**Rattus norvegicus Atm Serine-protein kinase ATM [D4ACL8]**

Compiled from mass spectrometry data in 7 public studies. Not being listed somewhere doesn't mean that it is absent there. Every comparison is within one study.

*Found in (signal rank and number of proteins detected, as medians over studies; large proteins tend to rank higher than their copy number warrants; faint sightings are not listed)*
• INS-1E cells [rank 800 of 10000 (1 study)]
• heart primordium [rank 3300 of 7200 (1 study)]
• neurointermediate lobe of pituitary [rank 3900 of 7400 (2 studies)]
• cultured neuronal cells [rank 4000 of 6300 (1 study)]
• primitive heart tube [rank 4900 of 7100 (1 study)]

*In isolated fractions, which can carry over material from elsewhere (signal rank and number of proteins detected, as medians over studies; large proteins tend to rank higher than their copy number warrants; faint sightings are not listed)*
• INS-1E cells, membranes [rank 320 of 9300 (1 study)]
• INS-1E cells, nucleus [rank 1300 of 9300 (1 study)]
• INS-1E cells, cytoplasm [rank 2000 of 6800 (1 study)]

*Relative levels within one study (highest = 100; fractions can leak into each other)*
• fractions of INS-1E cells: membranes 100, whole 36, nucleus 26, cytoplasm 13

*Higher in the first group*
• Tbx18 transduction vs GFP transduction — neonatal rat ventricular myocytes in culture — 1.3-fold (n=5)

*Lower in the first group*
• 1 day of differentiation vs undifferentiated myoblasts — membrane-enriched fraction of rat L6 myoblast cell line differentiated into myotubes — 1.5-fold (n=3)
• 3 days of differentiation vs undifferentiated myoblasts — membrane-enriched fraction of rat L6 myoblast cell line differentiated into myotubes — 1.9-fold (n=3)
• 7-day myotubes vs undifferentiated myoblasts — membrane-enriched fraction of rat L6 myoblast cell line differentiated into myotubes — 2.1-fold (n=3)

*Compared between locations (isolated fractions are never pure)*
• cytoplasm vs total lysate — Rattus norvegicus INS-1E cells — 4.3-fold lower (n=3)
• membrane fraction vs total lysate — Rattus norvegicus INS-1E cells — 2.2-fold higher (n=3)